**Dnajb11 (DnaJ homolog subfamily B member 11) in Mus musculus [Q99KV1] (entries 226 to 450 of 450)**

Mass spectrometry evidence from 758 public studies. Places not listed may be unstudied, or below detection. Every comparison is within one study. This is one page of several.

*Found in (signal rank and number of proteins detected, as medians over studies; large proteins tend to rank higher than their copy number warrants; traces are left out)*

colon enterocytes | #860 of 1500 (1 study)
kidney cortex | #950 of 1800 (1 study)
4-cell embryo | #1400 of 3600 (2 studies, 1100 to 1600)
tendon | #1200 of 3000 (2 studies, 1100 to 1400)
anterior presomitic mesoderm | #2000 of 7500 (1 study)
forearm bone | #1800 of 6400 (1 study)
intestine | #1800 of 6000 (4 studies, 740 to 2400)
femur | #1800 of 6200 (1 study)
head | #1700 of 5800 (1 study)
MPC3 cells | #1200 of 2500 (1 study)
subcutaneous white adipose tissue | #1800 of 6100 (3 studies, 1300 to 2900)
ear dermis | #1000 of 2000 (1 study)
spleen T cells | #1400 of 3300 (1 study)
midbrain | #1700 of 5100 (1 study)
lung | #1700 of 5400 (20 studies, middle half 1200 to 1900)
heart left ventricle | #1600 of 4600 (4 studies, 1100 to 1800)
embryonic cerebral cortex | #1900 of 6200 (2 studies, 1700 to 2000)
lung tumor-derived cells | #1000 of 1800 (1 study)
retina | #1600 of 4400 (13 studies, middle half 1300 to 1700)
iKras PDAC cells | #1700 of 5100 (1 study)
cardiomyocytes | #1800 of 5800 (2 studies, 1600 to 2100)
lung adenocarcinoma cells | #1800 of 5500 (1 study)
soleus muscle | #1700 of 4800 (5 studies, 1100 to 2600)
adipose tissue | #2000 of 6500 (1 study)
colon (Mus musculus with Citrobacter rodentium) | #1700 of 4700 (1 study)
pelvis | #1900 of 6100 (1 study)
skin fibroblasts | #1800 of 5400 (1 study)
cerebral cortex | #1800 of 5600 (12 studies, middle half 1500 to 2400)
naive CD4+ T cells | #1500 of 3800 (3 studies, 1300 to 2200)
cortical thymic epithelial cells | #1400 of 2900 (1 study)
diaphragm | #2000 of 6100 (1 study)
somites | #2200 of 7500 (1 study)
blastocyst | #1700 of 4400 (3 studies, 1400 to 2800)
kidney glomerulus | #2400 of 8800 (1 study)
flexor digitorum brevis muscle | #1100 of 1700 (1 study)
gastruloids | #1900 of 5000 (1 study)
dorsal root ganglion macrophages | #1100 of 1900 (1 study)
lung neutrophils | #1700 of 4000 (2 studies, 1200 to 2100)
colon crypt stem cells | #1100 of 1600 (1 study)
Hepa 1-6 cells | #2100 of 6100 (2 studies, 1900 to 2300)
monocytic MDSCs | #1200 of 1900 (1 study)
quadriceps muscle | #1500 of 3100 (3 studies, 630 to 2400)
right atrium | #2000 of 5500 (2 studies, 1900 to 2200)
skeletal muscle | #1600 of 3500 (12 studies, middle half 1200 to 2100)
sciatic nerve | #2200 of 6400 (5 studies, 2100 to 2500)
brain | #2000 of 5500 (38 studies, middle half 1500 to 2400)
brown adipose tissue | #2000 of 5300 (7 studies, 1700 to 3300)
astrocytes | #2300 of 6800 (2 studies, 2000 to 2600)
preMegE bone marrow progenitors | #1800 of 4200 (1 study)
synovial fluid cells | #1600 of 3100 (1 study)
left atrium | #2000 of 5300 (2 studies)
gastrocnemius muscle | #1800 of 4100 (3 studies, 1800 to 2400)
inhibitory forebrain neurons | #1700 of 3800 (1 study)
thalamus | #2700 of 8800 (1 study)
muscle | #1700 of 3500 (2 studies, 1300 to 2100)
heart | #1900 of 4300 (20 studies, middle half 1600 to 2300)
preCFU-E bone marrow progenitors | #1900 of 4400 (1 study)
right ventricle | #2000 of 4900 (3 studies, 2000 to 2700)
hippocampus | #2000 of 4800 (33 studies, middle half 1900 to 2400)
forepaw | #1700 of 3500 (1 study)
tibialis anterior muscle | #1600 of 3000 (1 study)
MH22a cells | #2300 of 6300 (1 study)
spermatogonia | #2300 of 5900 (2 studies, 1900 to 2600)
LLC cells | #2200 of 5500 (1 study)
blood myeloid cells | #2300 of 6000 (1 study)
calvaria | #2000 of 4600 (1 study)
morula | #1900 of 4300 (2 studies, 1200 to 2700)
prefrontal cortex | #2300 of 5600 (4 studies, 1400 to 2500)
cerebral microvessels | #1500 of 2300 (1 study)
muscle satellite cells | #1600 of 2700 (1 study)
striatum | #2300 of 5700 (7 studies, 1400 to 3900)
kidney (Mus musculus with Mouse kidney parvovirus) | #1400 of 2100 (1 study)
spinal cord | #1800 of 3400 (4 studies, 750 to 2500)
mammary tumor cells | #1600 of 2800 (2 studies, 1600 to 1700)
cecal submucosal edema | #1400 of 2100 (1 study)
neocortex | #2300 of 5100 (1 study)
back skin | #1900 of 3600 (1 study)
skin | #1700 of 2700 (3 studies, 1400 to 1900)
neural retina | #2500 of 6200 (2 studies, 1300 to 3800)
superior mesenteric artery | #1700 of 2400 (1 study)
left ventricle | #2400 of 4900 (4 studies, 1800 to 3000)
ventral tegmental area | #2100 of 3200 (1 study)
hepatoma cells | #3500 of 8600 (1 study)
mini-oocytes | #3000 of 6000 (1 study)
hypothalamus | #3500 of 6700 (4 studies, 2600 to 4300)
cortex | #3400 of 5400 (2 studies, 2700 to 4100)
nucleus accumbens | #3700 of 5400 (1 study)
mammary xenograft tumor (Homo sapiens with Mus musculus) | #5500 of 8100 (1 study)

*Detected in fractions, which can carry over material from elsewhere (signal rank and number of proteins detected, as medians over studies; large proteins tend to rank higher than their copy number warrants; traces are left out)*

bone marrow-derived dendritic cells, phagosomes | #120 of 2300 (1 study)
brain microvessels, microvascular fragments | #300 of 9100 (1 study)
kidney, nuclear extract | #370 of 7200 (1 study)
prostate organoids, culture medium | #90 of 310 (1 study)
Matrigel, extracellular matrix | #120 of 460 (1 study)
mouse embryonic fibroblasts, extracellular vesicles | #110 of 380 (1 study)
tail tendon, soluble fraction | #310 of 2600 (1 study)
liver, nuclear extract | #520 of 6500 (1 study)
J774 macrophages, light membranes | #370 of 3100 (1 study)
small intestinal epithelial cells, membranes | #540 of 6400 (1 study)
brain endothelial cells, culture medium | #300 of 2000 (1 study)
splenic dendritic cells, intracellular compartment | #260 of 1500 (1 study)
Renca cells, extracellular vesicles | #210 of 840 (1 study)
liver, extracellular matrix | #390 of 2800 (1 study)
lung, nuclear extract | #640 of 7400 (1 study)
bone marrow, membranes | #690 of 8500 (1 study)
lung, extracellular vesicles | #410 of 2600 (1 study)
bone marrow neutrophils, neutrophil extracellular traps (Mus musculus with SFTS virus) | #520 of 4200 (1 study)
placenta, extracellular vesicles | #290 of 1200 (1 study)
bone marrow-derived macrophages, phagosomes | #410 of 2100 (1 study)
adipocytes, extracellular vesicles | #380 of 1800 (1 study)
brain, extracellular vesicles | #430 of 2100 (1 study)
embryonic fibroblasts, membranes | #590 of 3700 (1 study)
liver, membranes | #390 of 1600 (1 study)
mesothelial cells, membranes | #780 of 6000 (1 study)
SCLC cells, extracellular vesicles | #510 of 2300 (1 study)
pancreas, soluble fraction | #690 of 4000 (1 study)
liver, mitochondria | #570 of 2400 (3 studies, 510 to 660)
hepatic stellate cells, membranes | #760 of 3900 (1 study)
9091 pancreatic cancer cells, culture medium | #670 of 2700 (1 study)
inferior colliculus, synaptosome-enriched P2 fraction | #900 of 4700 (1 study)
liver, cytoplasm | #1100 of 6600 (1 study)
C2C12 cells, cytoplasm | #1100 of 6900 (1 study)
primary hepatocytes, culture medium | #720 of 2900 (1 study)
GT1-7 cells, light organelle pellet | #830 of 3500 (1 study)
brown adipose tissue, mitochondria | #930 of 4300 (1 study)
cortical neuron soma, soma | #1100 of 5800 (1 study)
frontal cortex, synaptosomes | #870 of 3000 (1 study)
brain, membranes | #1100 of 4600 (1 study)
primary myoblasts, cytoplasm | #1100 of 3800 (1 study)
GT1-7 cells, mitochondria | #1000 of 3400 (1 study)
retina, membranes | #1200 of 4200 (1 study)
embryonic stem cells, nucleus | #1500 of 6700 (1 study)
heart left ventricle, soluble fraction | #1100 of 3800 (1 study)
hippocampus, synaptosomes | #1500 of 6400 (2 studies, 980 to 2000)
gonadal white adipocytes, culture medium | #1600 of 6900 (1 study)
cerebral cortex, synaptosomes | #1600 of 6400 (2 studies, 870 to 2400)

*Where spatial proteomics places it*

endoplasmic reticulum | cortical neurons, primary neurons
endoplasmic reticulum and golgi apparatus | E14TG2a cells

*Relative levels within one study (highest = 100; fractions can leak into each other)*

liver 100, kidney 47, brain 35
MII oocytes 100, late 1-cell embryo 87, late 2-cell embryo 77, 4-cell embryo 61, down to morula 31
cultured microglia 100, BV-2 cells 65, microglia 35
liver 100, kidney 50, brain 36
liver 100, large intestine 72, small intestine 60, kidney 55, down to heart 26
dorsal root ganglion 100, paw skin 17, sciatic nerve 14, dorsal spinal cord 14
fractions of neural stem cells: nucleus 100, whole 64, cytosol 32
fractions of 4T1 cells: motile vesicles 100, blebbisomes 38, 2800 g pellet 32, large extracellular vesicles 14, down to small extracellular vesicles 5

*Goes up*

aorta arch of adult male Ldlr-/- mice; high-fat diet vs normal chow diet: 1.7× (n=5)
primary B cells from mouse lymph nodes, activated in culture; LPS + IL-4 stimulation vs naive: 1.7× (n=3)
primary B cells from mouse lymph nodes; activated vs naive: 2.2× (n=3)
CD19+ B cells sorted from lymph nodes of adult C57BL/6 mice; LPS and IL-4 (24 h) vs naive: 1.8× (n=3)
B cells purified from lymph nodes of adult C57BL/6 mice; anti-CD40 + IL-4 (40 h) vs naive: 1.5× (n=3)
B cells purified from lymph nodes of adult C57BL/6 mice; anti-IgM + anti-CD40 + IL-4 (40 h) vs naive: 1.6× (n=3)
conditioned serum-free medium of differentiated C2C12 myotubes; AICAR (0.5 mM, 6 h) vs untreated: 2.2× (n=5)
primary CD4+ T cells from mice transduced with an empty vector; CD3/CD28 activation for 48 h vs non-stimulated, empty vector: 1.7× (n=4)
EpCAM+ colonic epithelial cells sorted from distal colon of C57BL/6 mice; wild-type C. rodentium-attached cells (6 dpi) vs uninfected: 1.4× (n=3)
EpCAM+ colonic epithelial cells sorted from distal colon of C57BL/6 mice; CRM12 C. rodentium-attached cells (6 dpi) vs uninfected: 1.5× (n=3)
mouse embryonic fibroblasts and early iPSC colonies during reprogramming with Yamanaka factors; CYLD-deficient vs wild-type, day 3 of reprogramming: 1.8× (n=3)
epididymal visceral white adipose tissue of mice; 8 weeks high-fat diet vs 8 weeks regular chow: 2× (n=5)
epididymal visceral white adipose tissue of mice; 4 weeks high-fat diet then 4 weeks chow vs 8 weeks regular chow: 2.5× (n=5)
heart tissue of mice; heterozygous Chchd10 mutant knock-in vs wild type: 2.1× (n=4)
hearts of mice; AAV wild-type Rbm20 vs PBS, in wild-type mice: 1.6× (n=4)
hearts of mice; Rbm20-R636Q homozygous (DCM) vs wild type, both given PBS: 1.3× (n=4)
Slc33a1 knockout KPK mouse lung cancer cells; Slc33a1 knockout with empty vector vs Slc33a1 cDNA add-back: 1.4× (n=3)
mitochondria isolated from liver of adult C3H/HeJ mice; DEN-induced tumor vs saline-treated liver: 2.7× (n=8)
mitochondria isolated from liver of adult C3H/HeJ mice; DEN-induced tumor vs nontumor tissue of DEN-treated mice: 2.2× (n=9)
liver of C57BL/6N-background mice; Apc/Smad4 intestinal cancer cachexia vs wild-type littermates, males: 1.4× (n=2)
liver of BALB/c nude mice; SEKI melanoma xenograft cachexia vs tumour-free controls, females: 1.4× (n=2)
liver of mice; HPRT1 DsiRNA lipid nanoparticles vs no lipid nanoparticles, wild type: 1.6× (n=3)
livers of adult female mice after 24 h fasting; hepatocyte Tsc1 knockout with RagA GTP vs wild type: 1.6× (n=4)
lungs of adult mice with doxycycline-inducible Nedd4-2 deletion in lung epithelial cells and littermate controls; Nedd4-2 conditional knockout vs control, both on vehicle food: 1.6× (n=8)
cultured primary mouse mast cells; IgE, IL-4 and IL-33 vs untreated: 1.6× (n=4)
oocytes isolated from mouse ovaries; postnatal day 5 vs day 2: 2.6× (n=6)
islets of Langerhans from young adult mice; beta-cell Atg7 knockout vs littermate control: 1.9× (n=3)
primary hepatocytes isolated from liver of adult male C57BL/6NTac mice and 2D-cultured vs liver of adult male C57BL/6NTac mice; 24 h 2D culture of primary hepatocytes vs whole liver: 1.9× (n=8)
primary myoblasts isolated from mouse gastrocnemius muscle and expanded in culture; ERK inhibitor (24 h) vs DMSO: 1.6× (n=3)
sorted blood reticulocytes of mice; Maea conditional knockout (Vav1-Cre) vs wild type: 1.7× (n=2)
retinas of young adult C57BL/6J mice raised in the dark until P28 then in cyclic light; rd10 retinal degeneration vs wild type: 1.7× (n=6)
right ventricle of mice; Pkp2 conditional knockout vs control: 1.5× (n=5)
sorted male germ cells from mouse testis; zygotene vs leptotene spermatocytes: 3.1× (n=3)
flow-sorted splenic CD4+ T cells from Plasmodium chabaudi-infected mice at day 6 of infection; activated (CD11a-positive) vs control (CD11a-negative) CD4+ T cells, in wild-type mice: 2.6× (n=3)
flow-sorted splenic CD4+ T cells from Plasmodium chabaudi-infected mice at day 6 of infection; activated (CD11a-positive) vs control (CD11a-negative) CD4+ T cells, in P2rx7 knockout mice: 3.4× (n=3)
superior mesenteric artery of 14-week-old mice; smooth muscle-specific LRP1 knockout vs wild type: 2× (n=4)

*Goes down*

mouse oocytes and preimplantation embryos; 8-cell embryo vs 4-cell embryo: 1.9× (n=3)
secreted proteins in concentrated culture supernatant of mouse 9091 pancreatic cancer cells; trametinib plus nintedanib (3 days) vs untreated: 6.1× (n=3)
secreted proteins in concentrated culture supernatant of mouse 9091 pancreatic cancer cells; trametinib plus nintedanib (7 days) vs untreated: 3.8× (n=3)
primary B cells from mouse lymph nodes; MYCi361 vs untreated, both activated: 1.6× (n=3)
blastocysts from C57BL/6J female x PWK/PhJ male mice, cultured in vitro from 8-cell embryos vs full-grown oocytes of C57BL/6J female mice; blastocyst vs full-grown oocyte: 3.3× (n=2)
single pre-implantation mouse embryos; FOXO inhibitor vs none, both with L-carnitine under mTOR inhibitor for 5 days: 1.5× (n=5)
mouse embryonic fibroblasts and early iPSC colonies during reprogramming with Yamanaka factors; day 3 vs day 0 of reprogramming, CYLD-deficient: 1.6× (n=3)
mouse E14Tg2a embryonic stem cells; serum/LIF steady state vs 2iL ground state: 1.7× (n=3)
liver of mice; liver-specific Lonp1 knockout vs wild type: 2.6× (n=3)
lungs of adult mice with doxycycline-inducible Nedd4-2 deletion in lung epithelial cells and littermate controls; pirfenidone vs vehicle in Nedd4-2 conditional knockout mice: 1.6× (n=8)
mouse mammary tumour cells with a conditional p38a (Mapk14) allele, SILAC-labelled cultures; p38a deletion (4-hydroxytamoxifen) vs ethanol vehicle: 1.7× (n=7)
allograft tumors of mouse melanoma cells grown in C57BL/6 mice; Ndufs4 knockout vs non-targeting control: 1.4× (n=4)
oocyte-like cells (mini-oocytes) induced in culture from mouse embryonic stem cells vs fully grown oocytes collected from ovaries of mice; 4F mini-oocytes (day 21) vs in vivo fully grown oocytes: 2.7× (n=3)
oocyte-like cells (mini-oocytes) induced in culture from mouse embryonic stem cells vs fully grown oocytes collected from ovaries of mice; 8F mini-oocytes (day 21) vs in vivo fully grown oocytes: 2.2× (n=3)
mouse NIH-3T3 fibroblasts; valinomycin with oleic acid vs valinomycin alone: 3.3× (n=3)
conditioned medium of cultured pancreatic cancer cells derived from KPCP mouse tumors; BB94 vs DMSO: 1.9× (n=3)
secretome of primary mouse neurons in culture; iRhom1 knockout vs wild type: 1.7× (n=6)
serum-free conditioned medium of mouse RAW264.7 macrophage cells; DMXAA (4 h) vs DMSO: 2× (n=3)
sciatic nerve of C57BL/6J mice; 14-week-old vs 4-week-old females: 1.5× (n=3)

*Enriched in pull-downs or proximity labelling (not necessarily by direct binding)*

anti-FLAG pull-downs from Atg7 knockout mouse embryonic fibroblasts; ATG7(2) pull-down vs empty vector pull-down: 4.2× (n=3)
streptavidin pull-downs from mouse IMCD3 cells expressing BioID2 fusion constructs; cilia-targeted BioID2 vs BioID2 alone, in Dlg1 knockout cells: 2.1× (n=6, technical repeats)
anti-FLAG pull-downs from nuclear extracts of mouse P19 cells expressing Trnp1; FLAG-Trnp1 pull-down vs untagged Trnp1 control: 2.1× (n=3)
anti-FLAG pull-downs from testis nuclear extracts of adult mice; Flag-EZH1 pull-down vs untagged control: quantified only in EZH1-Flag (n=3)

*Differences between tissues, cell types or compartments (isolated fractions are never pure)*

extracellular vesicles from mouse 4T1 breast cancer cells; MoVes vs small EVs: 22× higher (n=3)
extracellular vesicles from mouse 4T1 breast cancer cells; MoVes vs large EVs: 6.3× higher (n=3)
Mus musculus; isolated brain endothelial cells vs full brain tissue: 2.4× higher (n=4)
Mus musculus; secretory progenitors and deep crypt secretory cells vs stem cells: 1.9× higher (n=3)
Mus musculus; cTECs vs mTECs: 1.6× lower (n=3)
Mus musculus; dorsal spinal cord vs dorsal root ganglia: 7.3× lower (n=6)
Mus musculus; heart vs skeletal muscle: 2.4× lower (n=4)
Mus musculus; kidney vs brain: 1.3× higher (n=2)
Mus musculus nuclear extract; kidney vs liver, ZT7: 1.6× lower (n=3)
Mus musculus; liver vs brain: 2.9× higher (n=2)
Mus musculus; liver vs brain: 2.7× higher (n=2)
Mus musculus nuclear extract; lung vs liver, ZT7: 1.5× lower (n=3)
mouse neural stem cells; nucleus vs cytosol: 3× higher (n=4)
Mus musculus; pDC vs cDC2: 1.5× higher (n=4)
Mus musculus T-cell blasts; TIS vs parental cell lysate: 3.4× lower (n=3)
Mus musculus T-cell blasts; exosomes vs parental cell lysate: 19× lower (n=3)
Mus musculus T-cell blasts; TIS vs parental cell lysate: 9.9× lower (n=3)
Mus musculus T-cell blasts; exosomes vs parental cell lysate: 3× lower (n=3)
soleus muscle of mice, dissected into parts; tendon vs central muscle: 1.8× higher (n=4)
Mus musculus; thymus vs spleen: 1.5× lower (n=3)